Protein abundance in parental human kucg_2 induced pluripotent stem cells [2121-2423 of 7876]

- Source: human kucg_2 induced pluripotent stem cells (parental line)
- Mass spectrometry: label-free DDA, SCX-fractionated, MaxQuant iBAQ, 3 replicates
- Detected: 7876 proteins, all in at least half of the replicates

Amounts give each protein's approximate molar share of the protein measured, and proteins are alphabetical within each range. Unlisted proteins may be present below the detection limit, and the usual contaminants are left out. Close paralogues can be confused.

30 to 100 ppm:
ACAD8 (Isobutyryl-CoA dehydrogenase, mitochondrial) [Q9UKU7]; ACBD6 (Acyl-CoA-binding domain-containing protein 6) [Q9BR61]; ACBD7 (Acyl-CoA-binding domain-containing protein 7) [Q8N6N7]; ADA (Adenosine deaminase) [P00813]; ADD2 (Beta-adducin) [P35612]; ADD3 (Gamma-adducin) [Q9UEY8]; AGL (Glycogen debranching enzyme) [P35573]; AIDA (Axin interactor, dorsalization-associated protein) [Q96BJ3]; AK3 (GTP:AMP phosphotransferase AK3, mitochondrial) [Q9UIJ7]; AKR7A2 (Aflatoxin B1 aldehyde reductase member 2) [O43488]; ALDH16A1 (Aldehyde dehydrogenase family 16 member A1) [Q8IZ83]; ALDH4A1 (Delta-1-pyrroline-5-carboxylate dehydrogenase, mitochondrial) [P30038]; ALG1 (Chitobiosyldiphosphodolichol beta-mannosyltransferase) [Q9BT22]; AP1M2 (AP-1 complex subunit mu-2) [Q9Y6Q5].
ARFGAP1 (ADP-ribosylation factor GTPase-activating protein 1) [Q8N6T3]; ARFGEF1 (Brefeldin A-inhibited guanine nucleotide-exchange protein 1) [Q9Y6D6]; ARHGAP17 (Rho GTPase-activating protein 17) [Q68EM7]; ARHGEF2 (Rho guanine nucleotide exchange factor 2) [Q92974]; ARMCX2 (Armadillo repeat-containing X-linked protein 2) [Q7L311]; ATG4B (Cysteine protease ATG4B) [Q9Y4P1]; ATP6V0D1 (V-type proton ATPase subunit d 1) [P61421]; ATP6V1D (V-type proton ATPase subunit D) [Q9Y5K8]; AVEN (Cell death regulator Aven) [Q9NQS1]; BAZ1B (Tyrosine-protein kinase BAZ1B) [Q9UIG0]; BPHL (Serine hydrolase BPHL) [Q86WA6]; BRD4 (Bromodomain-containing protein 4) [O60885]; C1orf122 (Uncharacterized protein C1orf122) [Q6ZSJ8]; CBFB (Core-binding factor subunit beta) [Q13951].
CCDC134 (Coiled-coil domain-containing protein 134) [Q9H6E4]; CD276 (CD276 antigen) [Q5ZPR3]; CD2BP2 (CD2 antigen cytoplasmic tail-binding protein 2) [O95400]; CDKN2AIPNL (CDKN2AIP N-terminal-like protein) [Q96HQ2]; CFDP1 (Craniofacial development protein 1) [Q9UEE9]; CFL2 (Cofilin-2) [Q9Y281]; CHLSN (Protein cholesin) [Q9BRJ6]; CHMP2A (Charged multivesicular body protein 2a) [O43633]; CIAO1 (Probable cytosolic iron-sulfur protein assembly protein CIAO1) [O76071]; CLPTM1 (Putative lipid scramblase CLPTM1) [O96005]; CLUH (Clustered mitochondria protein homolog) [A0A494C0R8]; CMSS1 (Protein CMSS1) [Q9BQ75]; CNN1 (Calponin-1) [P51911]; CNOT1 (CCR4-NOT transcription complex subunit 1) [A5YKK6].
CNOT3 (CCR4-NOT transcription complex subunit 3) [O75175]; CNP (2',3'-cyclic-nucleotide 3'-phosphodiesterase) [P09543]; COPG2 (Coatomer subunit gamma-2) [Q9UBF2]; CPSF1 (Cleavage and polyadenylation specificity factor subunit 1) [Q10570]; CPSF2 (Cleavage and polyadenylation specificity factor subunit 2) [Q9P2I0]; CPSF4 (Cleavage and polyadenylation specificity factor subunit 4) [O95639]; CPVL (Probable serine carboxypeptidase CPVL) [Q9H3G5]; CSTF2 (Cleavage stimulation factor subunit 2) [P33240]; CSTF3 (Cleavage stimulation factor subunit 3) [Q12996]; CTCF (Transcriptional repressor CTCF) [P49711]; CTSV (Cathepsin L2) [O60911]; CWC27 (Spliceosome-associated protein CWC27 homolog) [Q6UX04]; DCTD (Deoxycytidylate deaminase) [P32321]; DDAH2 (Putative hydrolase DDAH2) [O95865].
DDX10 (Probable ATP-dependent RNA helicase DDX10) [Q13206]; DDX56 (Probable ATP-dependent RNA helicase DDX56) [Q9NY93]; DERL1 (Derlin-1) [Q9BUN8]; DHX30 (ATP-dependent RNA helicase DHX30) [Q7L2E3]; DLGAP5 (Disks large-associated protein 5) [Q15398]; DNAJC11 (DnaJ homolog subfamily C member 11) [Q9NVH1]; DNPEP (Aspartyl aminopeptidase) [Q9ULA0]; DPM1 (Dolichol-phosphate mannosyltransferase subunit 1) [O60762]; EFHD2 (EF-hand domain-containing protein D2) [Q96C19]; EHD1 (EH domain-containing protein 1) [Q9H4M9]; EIF2B2 (Translation initiation factor eIF2B subunit beta) [P49770]; EIF4EBP1 (Eukaryotic translation initiation factor 4E-binding protein 1) [Q13541]; ERO1A (ERO1-like protein alpha) [Q96HE7]; ESF1 (ESF1 homolog) [Q9H501].
FAF2 (FAS-associated factor 2) [Q96CS3]; FAM50A (Protein FAM50A) [Q14320]; FANCD2 (Fanconi anemia group D2 protein) [Q9BXW9]; FAR1 (Fatty acyl-CoA reductase 1) [Q8WVX9]; FCF1 (rRNA-processing protein FCF1 homolog) [Q9Y324]; FHL1 (Four and a half LIM domains protein 1) [Q13642]; FKBP5 (Peptidyl-prolyl cis-trans isomerase FKBP5) [Q13451]; FLII (Protein flightless-1 homolog) [Q13045]; FLOT1 (Flotillin-1) [O75955]; FRG1 (Protein FRG1) [Q14331]; FXYD6 (FXYD domain-containing ion transport regulator 6) [Q9H0Q3]; GALK1 (Galactokinase) [P51570]; GCDH (Glutaryl-CoA dehydrogenase, mitochondrial) [Q92947]; GDAP1 (Ganglioside-induced differentiation-associated protein 1) [Q8TB36].
GEMIN5 (Gem-associated protein 5) [Q8TEQ6]; GID8 (Glucose-induced degradation protein 8 homolog) [Q9NWU2]; GINS2 (DNA replication complex GINS protein PSF2) [Q9Y248]; GINS4 (DNA replication complex GINS protein SLD5) [Q9BRT9]; GLA (Alpha-galactosidase A) [P06280]; GLMN (Glomulin) [Q92990]; GLRX (Glutaredoxin-1) [P35754]; GMDS (GDP-mannose 4,6 dehydratase) [O60547]; GNL1 (Guanine nucleotide-binding protein-like 1) [P36915]; GNL3L (Guanine nucleotide-binding protein-like 3-like protein) [Q9NVN8]; GOSR2 (Golgi SNAP receptor complex member 2) [O14653]; GPT2 (Alanine aminotransferase 2) [Q8TD30]; GSTZ1 (Maleylacetoacetate isomerase) [O43708]; GTF2E2 (Transcription initiation factor IIE subunit beta) [P29084].
GTF3C5 (General transcription factor 3C polypeptide 5) [Q9Y5Q8]; HMGN4 (High mobility group nucleosome-binding domain-containing protein 4) [O00479]; HMOX1 (Heme oxygenase 1) [P09601]; HNRNPLL (Heterogeneous nuclear ribonucleoprotein L-like) [Q8WVV9]; HSDL1 (Inactive hydroxysteroid dehydrogenase-like protein 1) [Q3SXM5]; HSPA2 (Heat shock-related 70 kDa protein 2) [P54652]; IDH3B (Isocitrate dehydrogenase [NAD] subunit beta, mitochondrial) [O43837]; IFT25 (Intraflagellar transport protein 25 homolog) [Q9Y547]; ILKAP (Integrin-linked kinase-associated serine/threonine phosphatase 2C) [Q9H0C8]; IRGQ (Immunity-related GTPase family Q protein) [Q8WZA9]; ISG15 (Ubiquitin-like protein ISG15) [P05161]; ISOC2 (Isochorismatase domain-containing protein 2) [Q96AB3]; ITGA6 (Integrin alpha-6) [P23229]; KAT7 (Histone acetyltransferase KAT7) [O95251].
KCMF1 (E3 ubiquitin-protein ligase KCMF1) [Q9P0J7]; KIF5C (Kinesin heavy chain isoform 5C) [O60282]; KLHL7 (Kelch-like protein 7) [Q8IXQ5]; KRR1 (KRR1 small subunit processome component homolog) [Q13601]; KTN1 (Kinectin) [Q86UP2]; LAS1L (Ribosomal biogenesis protein LAS1L) [Q9Y4W2]; LIMD2 (LIM domain-containing protein 2) [Q9BT23]; LIMS1 (LIM and senescent cell antigen-like-containing domain protein 1) [P48059]; LIN28B (Protein lin-28 homolog B) [Q6ZN17]; LSM12 (Protein LSM12) [Q3MHD2]; LSM14A (Protein LSM14 homolog A) [Q8ND56]; LSM14B (Protein LSM14 homolog B) [Q9BX40]; LSS (Lanosterol synthase) [P48449]; LTV1 (Protein LTV1 homolog) [Q96GA3].
MAIP1 (m-AAA protease-interacting protein 1, mitochondrial) [Q8WWC4]; MAN2C1 (Alpha-mannosidase 2C1) [Q9NTJ4]; MANBAL (Protein MANBAL) [Q9NQG1]; MAP2K2 (Dual specificity mitogen-activated protein kinase kinase 2) [P36507]; MAPK14 (Mitogen-activated protein kinase 14) [Q16539]; MAPRE2 (Microtubule-associated protein RP/EB family member 2) [Q15555]; MED18 (Mediator of RNA polymerase II transcription subunit 18) [Q9BUE0]; MFAP1 (Microfibrillar-associated protein 1) [P55081]; MRE11 (Double-strand break repair protein MRE11) [P49959]; MRPL10 (Large ribosomal subunit protein uL10m) [Q7Z7H8]; MRPL20 (Large ribosomal subunit protein bL20m) [Q9BYC9]; MRPL23 (Large ribosomal subunit protein uL23m) [Q16540]; MRPL30 (Large ribosomal subunit protein uL30m) [Q8TCC3]; MRPL32 (Large ribosomal subunit protein bL32m) [Q9BYC8].
MRPL38 (Large ribosomal subunit protein mL38) [Q96DV4]; MRPL4 (Large ribosomal subunit protein uL4m) [Q9BYD3]; MRPL45 (Large ribosomal subunit protein mL45) [Q9BRJ2]; MRPS10 (Small ribosomal subunit protein uS10m) [P82664]; MRPS17 (Small ribosomal subunit protein uS17m) [Q9Y2R5]; MRPS22 (Small ribosomal subunit protein mS22) [P82650]; MRPS31 (Small ribosomal subunit protein mS31) [Q92665]; MRPS35 (Small ribosomal subunit protein mS35) [P82673]; MT-ND4 (NADH-ubiquinone oxidoreductase chain 4) [P03905]; MVD (Diphosphomevalonate decarboxylase) [P53602]; MYDGF (Myeloid-derived growth factor) [Q969H8]; MYL9 (Myosin regulatory light polypeptide 9) [P24844]; MYO1B (Unconventional myosin-Ib) [O43795]; NAA20 (N-alpha-acetyltransferase 20) [P61599].
NAA25 (N-alpha-acetyltransferase 25, NatB auxiliary subunit) [Q14CX7]; NAPG (Gamma-soluble NSF attachment protein) [Q99747]; NCOA5 (Nuclear receptor coactivator 5) [Q9HCD5]; NDUFA10 (NADH dehydrogenase [ubiquinone] 1 alpha subcomplex subunit 10, mitochondrial) [O95299]; NELFE (Negative elongation factor E) [P18615]; NGDN (Neuroguidin) [Q8NEJ9]; NME3 (Nucleoside diphosphate kinase 3) [Q13232]; NOB1 (RNA-binding protein NOB1) [Q9ULX3]; NOC3L (Nucleolar complex protein 3 homolog) [Q8WTT2]; NOP53 (Ribosome biogenesis protein NOP53) [Q9NZM5]; NPLOC4 (Nuclear protein localization protein 4 homolog) [Q8TAT6]; NQO2 (Ribosyldihydronicotinamide dehydrogenase [quinone]) [P16083]; NTMT1 (N-terminal Xaa-Pro-Lys N-methyltransferase 1) [Q9BV86]; NUBP2 (Cytosolic Fe-S cluster assembly factor NUBP2) [Q9Y5Y2].
NUDT9 (ADP-ribose pyrophosphatase, mitochondrial) [Q9BW91]; NUP210 (Nuclear pore membrane glycoprotein 210) [Q8TEM1]; NUP43 (Nucleoporin Nup43) [Q8NFH3]; NUP54 (Nucleoporin p54) [Q7Z3B4]; NUP85 (Nuclear pore complex protein Nup85) [Q9BW27]; NUP88 (Nuclear pore complex protein Nup88) [Q99567]; OGFOD1 (Prolyl 3-hydroxylase OGFOD1) [Q8N543]; OGT (UDP-N-acetylglucosamine--peptide N-acetylglucosaminyltransferase 110 kDa subunit) [O15294]; ORC3 (Origin recognition complex subunit 3) [Q9UBD5]; PAF1 (RNA polymerase II-associated factor 1 homolog) [Q8N7H5]; PAIP1 (Polyadenylate-binding protein-interacting protein 1) [Q9H074]; PAK1 (Serine/threonine-protein kinase PAK 1) [Q13153]; PAK1IP1 (p21-activated protein kinase-interacting protein 1) [Q9NWT1]; PALS2 (Protein PALS2) [Q9NZW5].
PAPOLA (Poly(A) polymerase alpha) [P51003]; PCCB (Propionyl-CoA carboxylase beta chain, mitochondrial) [P05166]; PCID2 (PCI domain-containing protein 2) [Q5JVF3]; PDE6D (Retinal rod rhodopsin-sensitive cGMP 3',5'-cyclic phosphodiesterase subunit delta) [O43924]; PDLIM5 (PDZ and LIM domain protein 5) [Q96HC4]; PDS5A (Sister chromatid cohesion protein PDS5 homolog A) [Q29RF7]; PDXDC1 (Pyridoxal-dependent decarboxylase domain-containing protein 1) [Q6P996]; PEF1 (Peflin) [Q9UBV8]; PICALM (Phosphatidylinositol-binding clathrin assembly protein) [Q13492]; PINX1 (PIN2/TERF1-interacting telomerase inhibitor 1) [Q96BK5]; PLBD2 (Putative phospholipase B-like 2) [Q8NHP8]; PLCG1 (1-phosphatidylinositol 4,5-bisphosphate phosphodiesterase gamma-1) [P19174]; PLEC (Plectin) [Q15149]; POLD1 (DNA polymerase delta catalytic subunit) [P28340].
POLDIP2 (Polymerase delta-interacting protein 2) [Q9Y2S7]; POLR1G (DNA-directed RNA polymerase I subunit RPA34) [O15446]; PPA2 (Inorganic pyrophosphatase 2, mitochondrial) [Q9H2U2]; PPIG (Peptidyl-prolyl cis-trans isomerase G) [Q13427]; PPP2R1B (Serine/threonine-protein phosphatase 2A 65 kDa regulatory subunit A beta isoform) [P30154]; PPP4R2 (Serine/threonine-protein phosphatase 4 regulatory subunit 2) [Q9NY27]; PPP4R3A (Serine/threonine-protein phosphatase 4 regulatory subunit 3A) [Q6IN85]; PPWD1 (Peptidylprolyl isomerase domain and WD repeat-containing protein 1) [Q96BP3]; PRIM2 (DNA primase large subunit) [P49643]; PRKACA (cAMP-dependent protein kinase catalytic subunit alpha) [P17612]; PRP4K (Serine/threonine-protein kinase PRP4 homolog) [Q13523]; PRPF4 (U4/U6 small nuclear ribonucleoprotein Prp4) [O43172]; PSMF1 (Proteasome inhibitor PI31 subunit) [Q92530]; PSMG3 (Proteasome assembly chaperone 3) [Q9BT73].
PTCD3 (Small ribosomal subunit protein mS39) [Q96EY7]; PTK7 (Inactive tyrosine-protein kinase 7) [Q13308]; PTPN1 (Tyrosine-protein phosphatase non-receptor type 1) [P18031]; PTPN11 (Tyrosine-protein phosphatase non-receptor type 11) [Q06124]; PUDP (Pseudouridine-5'-phosphatase) [Q08623]; PUS1 (Pseudouridylate synthase 1 homolog) [Q9Y606]; QDPR (Dihydropteridine reductase) [P09417]; QTRT2 (Queuine tRNA-ribosyltransferase accessory subunit 2) [Q9H974]; RAB9A (Ras-related protein Rab-9A) [P51151]; RAD21 (Double-strand-break repair protein rad21 homolog) [O60216]; RAVER1 (Ribonucleoprotein PTB-binding 1) [Q8IY67]; RBM22 (Pre-mRNA-splicing factor RBM22) [Q9NW64]; RBM28 (RNA-binding protein 28) [Q9NW13]; RBM34 (RNA-binding protein 34) [P42696].
RCOR2 (REST corepressor 2) [Q8IZ40]; RFC1 (Replication factor C subunit 1) [P35251]; RNASEH2A (Ribonuclease H2 subunit A) [O75792]; RNF2 (E3 ubiquitin-protein ligase RING2) [Q99496]; RNMT (mRNA cap guanine-N(7) methyltransferase) [O43148]; RPAP3 (RNA polymerase II-associated protein 3) [Q9H6T3]; RPL26L1 (Ribosomal protein uL24-like) [Q9UNX3]; RPRD1B (Regulation of nuclear pre-mRNA domain-containing protein 1B) [Q9NQG5]; RRP7A (Ribosomal RNA-processing protein 7 homolog A) [Q9Y3A4]; RRP9 (U3 small nucleolar RNA-interacting protein 2) [O43818]; RTCA (RNA 3'-terminal phosphate cyclase) [O00442]; RTTN (Rotatin) [Q86VV8]; SAFB2 (Scaffold attachment factor B2) [Q14151]; SAMHD1 (Deoxynucleoside triphosphate triphosphohydrolase SAMHD1) [Q9Y3Z3].
SARS2 (Serine--tRNA ligase, mitochondrial) [Q9NP81]; SBDS (Ribosome maturation protein SBDS) [Q9Y3A5]; SCAMP3 (Secretory carrier-associated membrane protein 3) [O14828]; SCO1 (Protein SCO1 homolog, mitochondrial) [O75880]; SDAD1 (Protein SDA1 homolog) [Q9NVU7]; SDHD (Succinate dehydrogenase [ubiquinone] cytochrome b small subunit, mitochondrial) [O14521]; SEC23IP (SEC23-interacting protein) [Q9Y6Y8]; SELENOF (Selenoprotein F) [O60613]; SEPTIN3 (Neuronal-specific septin-3) [Q9UH03]; SETD3 (Actin-histidine N-methyltransferase) [Q86TU7]; SMARCB1 (SWI/SNF-related matrix-associated actin-dependent regulator of chromatin subfamily B member 1) [Q12824]; SMIM12 (Small integral membrane protein 12) [Q96EX1]; SMPD4 (Sphingomyelin phosphodiesterase 4) [Q9NXE4]; SMPDL3B (Acid sphingomyelinase-like phosphodiesterase 3b) [Q92485].
SNAPC4 (snRNA-activating protein complex subunit 4) [Q5SXM2]; SNX1 (Sorting nexin-1) [Q13596]; SNX6 (Sorting nexin-6) [Q9UNH7]; SPART (Spartin) [Q8N0X7]; SPC25 (Kinetochore protein Spc25) [Q9HBM1]; SPINT1 (Kunitz-type protease inhibitor 1) [O43278]; SPTLC1 (Serine palmitoyltransferase 1) [O15269]; SREK1 (Splicing regulatory glutamine/lysine-rich protein 1) [Q8WXA9]; SRPRA (Signal recognition particle receptor subunit alpha) [P08240]; STAG2 (Cohesin subunit SA-2) [Q8N3U4]; STAM (Signal transducing adapter molecule 1) [Q92783]; SUCLG2 (Succinate--CoA ligase [GDP-forming] subunit beta, mitochondrial) [Q96I99]; SUPT6H (Transcription elongation factor SPT6) [Q7KZ85]; TACC3 (Transforming acidic coiled-coil-containing protein 3) [Q9Y6A5].
TBC1D15 (TBC1 domain family member 15) [Q8TC07]; TBCD (Tubulin-specific chaperone D) [Q9BTW9]; TBCE (Tubulin-specific chaperone E) [Q15813]; TBL1XR1 (F-box-like/WD repeat-containing protein TBL1XR1) [Q9BZK7]; TBL2 (Transducin beta-like protein 2) [Q9Y4P3]; TBRG4 (FAST kinase domain-containing protein 4) [Q969Z0]; TDRP (Testis development-related protein) [Q86YL5]; TELO2 (Telomere length regulation protein TEL2 homolog) [Q9Y4R8]; TES (Testin) [Q9UGI8]; THOC1 (THO complex subunit 1) [Q96FV9]; THOC7 (THO complex subunit 7) [Q6I9Y2]; TIMM23/TIMM23B (Mitochondrial import inner membrane translocase subunit Tim23) [O14925]; TMEM11 (Transmembrane protein 11, mitochondrial) [P17152]; TNKS1BP1 (182 kDa tankyrase-1-binding protein) [Q9C0C2].
TP53I11 (Tumor protein p53-inducible protein 11) [E9PIK4]; TPMT (Thiopurine S-methyltransferase) [P51580]; TPX2 (Targeting protein for Xklp2) [Q9ULW0]; TRIM22 (E3 ubiquitin-protein ligase TRIM22) [Q8IYM9]; TRIM24 (Transcription intermediary factor 1-alpha) [O15164]; TRMT6 (tRNA (adenine(58)-N(1))-methyltransferase non-catalytic subunit TRM6) [Q9UJA5]; TTC9C (Tetratricopeptide repeat protein 9C) [Q8N5M4]; UBAP2 (Ubiquitin-associated protein 2) [Q5T6F2]; UBE2A (Ubiquitin-conjugating enzyme E2 A) [P49459]; UBL4A (Ubiquitin-like protein 4A) [P11441]; UCHL5 (Ubiquitin carboxyl-terminal hydrolase isozyme L5) [Q9Y5K5]; UNG (Uracil-DNA glycosylase) [P13051]; UPF3B (Regulator of nonsense transcripts 3B) [Q9BZI7]; USP11 (Ubiquitin carboxyl-terminal hydrolase 11) [P51784].
UTP14A (U3 small nucleolar RNA-associated protein 14 homolog A) [Q9BVJ6]; WDR3 (WD repeat-containing protein 3) [Q9UNX4]; WDR46 (WD repeat-containing protein 46) [O15213]; WDR75 (WD repeat-containing protein 75) [Q8IWA0]; WTAP (Pre-mRNA-splicing regulator WTAP) [Q15007]; YAP1 (Transcriptional coactivator YAP1) [P46937]; ZMYND8 (MYND-type zinc finger-containing chromatin reader ZMYND8) [Q9ULU4]; ZNRD2 (Protein ZNRD2) [O60232]; ZW10 (Centromere/kinetochore protein zw10 homolog) [O43264].